== TLR3 Toll-like receptor 3 in Homo sapiens ==

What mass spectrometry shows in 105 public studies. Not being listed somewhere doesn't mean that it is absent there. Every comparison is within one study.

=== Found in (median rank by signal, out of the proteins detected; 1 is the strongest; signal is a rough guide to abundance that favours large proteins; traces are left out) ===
pancreatic cancer cells: no. 1000 of 4000 (1 study)
pancreatic islets: no. 1500 of 4700 (1 study)
pericytes: no. 1800 of 6500 (1 study)
pericytes (Homo sapiens with Severe acute respiratory syndrome coronavirus 2): no. 1800 of 6500 (1 study)
Capan-2 cells: no. 1700 of 4900 (1 study)
pericytes (Homo sapiens with Human immunodeficiency virus 1 with Severe acute respiratory syndrome coronavirus 2): no. 1900 of 6500 (1 study)
MCF10A cells: no. 2100 of 6300 (3 studies, 1200 to 5900)
synovial membrane: no. 2300 of 7000 (1 study)
temporal artery: no. 1800 of 4200 (1 study)
LPS141 cells: no. 2700 of 8200 (1 study)
SK-MEL-2 cells: no. 2700 of 8000 (1 study)
proximal tubular epithelial cells: no. 2500 of 6400 (1 study)
valve interstitial cells: no. 2700 of 7600 (1 study)
renal proximal tubular epithelial cells: no. 2700 of 7500 (1 study)
thyroid gland: no. 2000 of 4000 (1 study)
colorectal tumor: no. 3300 of 10000 (1 study)
urothelial cells: no. 2900 of 7500 (1 study)
head and neck squamous cell carcinoma tumor: no. 3200 of 9200 (1 study)
renal proximal tubular epithelial cells (Homo sapiens with BK polyomavirus): no. 2900 of 7500 (1 study)
urothelial cells (Homo sapiens with BK polyomavirus): no. 2900 of 7500 (1 study)
skin: no. 2500 of 5400 (1 study)
kidney tubular epithelial cells: no. 3400 of 9200 (1 study)
A431 cells: no. 3100 of 7900 (1 study)
NCI-H2030 cells: no. 2800 of 6200 (1 study)
NCI-H1975 cells: no. 3200 of 7900 (1 study)
exocrine pancreas: no. 2800 of 5800 (2 studies, 2500 to 3100)
hepatic stellate cells: no. 3000 of 6400 (1 study)
A-498 cells: no. 3200 of 7400 (1 study)
jejunal enterocytes: no. 3000 of 6200 (1 study)
articular chondrocytes: no. 3400 of 7200 (1 study)
mesenchymal stem cells: no. 3300 of 6800 (1 study)
craniopharyngioma: no. 2900 of 5300 (1 study)
hepatocytes: no. 2900 of 5200 (2 studies, 2500 to 3400)
kidney: no. 2800 of 4600 (2 studies, 1600 to 3900)
keratinocytes: no. 2700 of 4300 (1 study)
coronary artery smooth muscle cells: no. 2600 of 4000 (1 study)
occipital artery: no. 2700 of 4200 (1 study)
SCaBER cells: no. 3100 of 5400 (1 study)
N/TERT-1 keratinocytes: no. 3500 of 6900 (1 study)
H4 cells: no. 3200 of 5100 (1 study)
bile duct: no. 3000 of 4600 (1 study)
colon: no. 3100 of 4800 (1 study)
pancreas: no. 3700 of 6300 (2 studies, 3500 to 3900)
adrenal gland: no. 3900 of 6900 (2 studies, 3800 to 4000)
NCI-H292 cells: no. 3700 of 6000 (1 study)
astrocytes: no. 3600 of 5600 (1 study)
organotypic epidermis: no. 4000 of 6700 (1 study)
astrocytes (Homo sapiens with Severe acute respiratory syndrome coronavirus 2): no. 3700 of 5600 (1 study)
astrocytes (Homo sapiens with Human immunodeficiency virus 1 with Severe acute respiratory syndrome coronavirus 2): no. 3700 of 5600 (1 study)
pancreatic tumor: no. 4500 of 8200 (2 studies, 3800 to 5200)
jejunal mucosa: no. 4000 of 6400 (1 study)
synovial fibroblasts: no. 4000 of 6000 (1 study)
intestinal organoid monolayers (Homo sapiens with microbial community): no. 4200 of 6300 (1 study)
HMC3 cells: no. 4700 of 8200 (1 study)
MDA-MB-231 cells: no. 5100 of 9400 (3 studies, 3700 to 6300)
metastatic pancreatic ductal adenocarcinoma tumor: no. 4400 of 7000 (1 study)
exocrine pancreas parenchyma: no. 4100 of 5900 (1 study)
ovarian tumor: no. 4700 of 7700 (2 studies, 4300 to 5100)
A549 cells: no. 4200 of 6200 (1 study)
liver: no. 4400 of 6600 (4 studies, 3000 to 4600)
NCI-H1568 cells: no. 4700 of 7200 (1 study)
HaCaT cells (Homo sapiens with Human alphaherpesvirus 1): no. 4600 of 6600 (1 study)
SNU-C5 cells: no. 5200 of 8000 (1 study)
HT-1080 cells: no. 5300 of 8200 (1 study)
SNU-C5 cells (Homo sapiens with Escherichia coli): no. 5600 of 9100 (1 study)
LS1034 cells: no. 5400 of 7900 (1 study)
HMy2.C1R cells: no. 5400 of 7700 (1 study)
HEK293 cells: no. 5900 of 8700 (1 study)
PSN1 cells: no. 6100 of 8900 (1 study)
MDA-MB-468 cells: no. 7100 of 11000 (1 study)
LS180 cells: no. 7400 of 11000 (1 study)

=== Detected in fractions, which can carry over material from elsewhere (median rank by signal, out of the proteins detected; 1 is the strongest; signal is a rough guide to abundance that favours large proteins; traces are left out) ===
SK-N-AS cells, plasma membrane: no. 820 of 4400 (1 study)
A549 cells, late endosomes (Homo sapiens with Influenza A virus): no. 1100 of 7200 (1 study)

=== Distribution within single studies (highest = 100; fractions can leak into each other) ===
kidney cancer cell lines 100, pleura cancer cell lines 68, autonomic ganglia cancer cell lines 61, pancreas cancer cell lines 50, down to thyroid cancer cells 10
HCC70 cells 100, HCC1187 cells 94, HCC1937 cells 77, HCC1569 cells 44, down to MCF7 cells 21
SUM149PT cells 100, MDA-MB-157 cells 69, HCC38 cells 60, T47D cells 49, down to MCF7 cells 21
HCC1937 cells 100, MDA-MB-468 cells 46, MDA-MB-231 cells 39, SUM185PE cells 34, down to HCC1599 cells 15
fractions of neural stem cells: nucleus 100, whole 22, cytosol 20

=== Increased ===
human 1BR3-hTERT immortalized fibroblasts; 6 Gy irradiation (48 h) vs untreated, in PBRM1 knockout cells: 2× (n=2)
human A375 melanoma cells; riboflavin-deficient vs 1 µM riboflavin medium, 144 h: 1.8× (n=5)
human A431 epidermoid carcinoma cells; gefitinib (24 h) vs untreated, both with control siRNA: 1.4× (n=3)
human A431 epidermoid carcinoma cells; gefitinib (48 h) vs untreated, both with control siRNA: 1.9× (n=3)
human stem cell-derived lung alveolar type II epithelial cells; nsp15 H235A EndoU mutant vs wild-type SARS-CoV-2 (72 h): 1.6× (n=3)
human stem cell-derived lung alveolar type II epithelial cells; nsp15 K290A EndoU mutant vs wild-type SARS-CoV-2 (72 h): 1.8× (n=3)
human ASC/TERT1 adipose-derived mesenchymal stem cells carrying an empty vector; osteogenic induction for 14 days vs growth medium (day 0), mock control cells: 3.3× (n=3)
cultured human brain endothelial cells; interferon gamma vs untreated: 3× (n=3)
human Calu-3 lung adenocarcinoma cells; ancestral SARS-CoV-2 (3 days) vs UV-inactivated ancestral virus: 1.4× (n=3)
human Calu-3 lung adenocarcinoma cells; ancestral SARS-CoV-2 (3 days) vs not infected: 1.3× (n=3)
human Calu-3 lung adenocarcinoma cells; alpha variant SARS-CoV-2 (3 days) vs not infected: 1.3× (n=3)
human Calu-3 lung adenocarcinoma cells; ancestral SARS-CoV-2 (7 days) vs UV-inactivated ancestral virus: 1.4× (n=3); this study has 2 more such comparisons
colorectal cancer patient-derived organoid cells expanded in culture; interferon gamma (600 ng/ml, 48 h) vs DMSO vehicle control: 3.3× (n=3)
human gingival fibroblasts cultured in vitro; HSV-1 infection 48 h vs 0 h: 1.6× (n=3)
human gingival fibroblasts cultured in vitro; HSV-1 infection 72 h vs 0 h: 1.6× (n=3)
human GSC456 glioblastoma stem cells; YRDC knockdown vs control knockdown, both in high threonine medium: 1.6× (n=4)
human HCC827 lung adenocarcinoma cells; gefitinib-resistant HCC827/GR vs parental HCC827: quantified only in GR resistant (n=3)
human induced pluripotent stem cells differentiated into keratinocytes in culture; day 17 of differentiation vs day 0: quantified only in Day 17 (n=5)
human jejunal enteroids derived from adult stem cells; apical-out suspension culture vs Matrigel culture, both in differentiation medium for 6 days: 55× (n=4)
human K029A melanoma cells; chronic BRAF-inhibitor resistant vs parental, both DMSO-treated: 1.4× (n=3)
human LNCaP cells; compound T (48 h) vs DMSO: 1.8× (n=3)
WHO grade I meningioma tumour tissue from patients; formalin-fixed paraffin-embedded vs fresh frozen preservation: 2× (n=8)
human NCI-H1944 lung adenocarcinoma cells; IFN-γ (24 h) vs no IFN-γ, both with negative control siRNA: 1.9× (n=3)
human NCI-H1944 lung adenocarcinoma cells; IFN-γ (48 h) vs no IFN-γ, both with negative control siRNA: 1.9× (n=3)
human NCI-H1944 lung adenocarcinoma cells; IFN-γ (24 h) vs no IFN-γ, both with PTP4A1 siRNA: 2× (n=3)
human NCI-H1944 lung adenocarcinoma cells; IFN-γ (48 h) vs no IFN-γ, both with PTP4A1 siRNA: 2.2× (n=3)
human OMM2.5 uveal melanoma cells expressing Cas9 with a doxycycline-inducible CDS2 sgRNA; doxycycline-induced CDS2 knockout vs DMSO vehicle: 1.4× (n=3)
human ReNcell neural stem cells differentiated into neurons; day 18 vs day 0 of neuronal induction, 2D culture: 2.5× (n=2)
human ReNcell neural stem cells differentiated into neurons; day 8 vs day 0 of neuronal induction, 3D culture: 1.8× (n=2)
human ReNcell neural stem cells differentiated into neurons; day 18 vs day 0 of neuronal induction, 3D culture: 2.2× (n=2)
human SH-SY5Y neuroblastoma cells; differentiation for 10 days vs undifferentiated, wild type: 8.2× (n=3)
human SNU-C5 colorectal cancer cells; IFNγ priming vs no priming, both infected with EPEC-0 for 2 h: 2.9× (n=2)
human SNU-C5 colorectal cancer cells; IFNγ priming vs no priming, both infected with EPEC-1 for 2 h: 2.7× (n=2)

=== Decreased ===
human 22Rv1 prostate cancer cells vs human RWPE-1 benign prostate epithelial cells; 22Rv1 prostate cancer cells vs benign RWPE-1 cells, both in MEM: quantified only in RWPE-1 MEM (n=3)
surgically resected breast tissue from patients with triple-negative breast cancer; triple-negative breast tumor vs matched adjacent non-tumor tissue: 2.3× (n=9)
brain microvessels isolated from post-mortem human cortex; development group (neonates and infants) vs children and adults: 4.6× (n=10)
human induced pluripotent stem cells differentiated into keratinocytes in culture; passage 0 vs day 17 of differentiation: 1.7× (n=5)
human JMSU1 bladder cancer cells; erdafitinib-resistant vs parental: 1.6× (n=3)
fresh-frozen tumour tissue from patients with liver or bile duct cancers; hepatocellular carcinoma vs intrahepatic cholangiocarcinoma on normal liver: 3.3× (n=6)
human LNCaP prostate cancer cells vs human RWPE-1 benign prostate epithelial cells; LNCaP prostate cancer cells vs benign RWPE-1 cells, both in MEM: quantified only in RWPE-1 MEM (n=3)
early-stage non-small cell lung cancer tumours; squamous cell carcinoma vs adenocarcinoma: 1.5× (n=32)
early-stage non-small cell lung cancer tumours; large cell carcinoma vs adenocarcinoma: 1.4× (n=22)
early-stage non-small cell lung cancer tumours; large cell neuroendocrine carcinoma vs adenocarcinoma: 1.7× (n=10)
monocyte-derived myeloid cells from healthy human blood donors; CAF-induced MDSC vs immature dendritic cells: 2.1× (n=3)
human PC3 prostate cancer cells vs human RWPE-1 benign prostate epithelial cells; PC3 prostate cancer cells vs benign RWPE-1 cells, both in MEM: 3× (n=3)
human induced pluripotent stem cell-derived retinal pigment epithelium monolayers; 48 h after enzymatic dissociation vs undissociated monolayer: 1.3× (n=3)
human RWPE-1 benign prostate epithelial cells; KSFM vs MEM culture medium in RWPE-1 cells: 2.2× (n=3)
in vitro differentiated human SGBS adipocytes; rosiglitazone vs DMSO (8 days): 1.6× (n=3)
in vitro differentiated human SGBS adipocytes; 10 µM TBBPA vs DMSO (8 days): 2.5× (n=4)
in vitro differentiated human SGBS adipocytes; 10 µM TCBPA vs DMSO (8 days): 1.7× (n=4)
human SU-DHL-6 diffuse large B cell lymphoma cells; EZH2 inhibitor vs DMSO: 4.3× (n=4)

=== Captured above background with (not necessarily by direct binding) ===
streptavidin pull-downs of surface proximity-biotinylated proteins from human BLM melanoma cells; anti-PD-L1 proximity biotinylation pull-down vs IgG1 isotype control: 3.4× (n=3)
primary high-grade serous ovarian cancer cells derived from patient ascites and cultured ex vivo; 3D spheres enriched for cancer stem cells vs adherent 2D culture: 2.4× (n=10)

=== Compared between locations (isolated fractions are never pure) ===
Homo sapiens A549 cells; late vs early endosomes, infected without amphotericin B: 4.2× higher (n=3)
Homo sapiens CD4+ T cells; membrane/organelle fraction vs cytosol, resting cells: 2.8× higher (n=3)
Homo sapiens; liver sinusoidal endothelial cells vs hepatocytes: 5.2× lower (n=3)
human neural stem cells; nucleus vs whole cell input: 3.8× higher (n=4)
human neural stem cells; nucleus vs cytosol: 4.4× higher (n=4)
Homo sapiens; ductal organoids vs exocrine tissue: quantified only in Exocrine tissue (n=2)
Homo sapiens; islets vs exocrine tissue, non-pregnant: 2.2× lower (n=6)